# Sodium/iodide cotransporter (SLC5A5), Homo sapiens

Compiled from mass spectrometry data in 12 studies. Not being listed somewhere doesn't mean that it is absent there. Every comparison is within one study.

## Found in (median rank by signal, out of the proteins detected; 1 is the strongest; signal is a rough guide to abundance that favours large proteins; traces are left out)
* cerebrospinal fluid [#730 of 1100 (6 studies, 200 to 1100)]
* esophagus [#2400 of 4700 (2 studies)]

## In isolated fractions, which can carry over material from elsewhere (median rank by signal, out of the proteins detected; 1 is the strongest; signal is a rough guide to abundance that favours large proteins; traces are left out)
* cerebrospinal fluid, extracellular vesicles [#100 of 1300 (1 study)]
* retinal pigment epithelium, mitochondria-enriched fraction [#720 of 4100 (1 study)]

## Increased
* RMC-7977 (168 h) vs DMSO, in human PANC-1 pancreatic cancer cells: quantified only in RASi 168 h (n=3)

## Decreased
* Barrett's esophagus vs normal esophagus, in esophageal biopsies from humans: 1.6× (n=5)
* salivary duct carcinoma vs non-tumoral tissue, in FFPE salivary gland tissue from patients: 14× (n=3)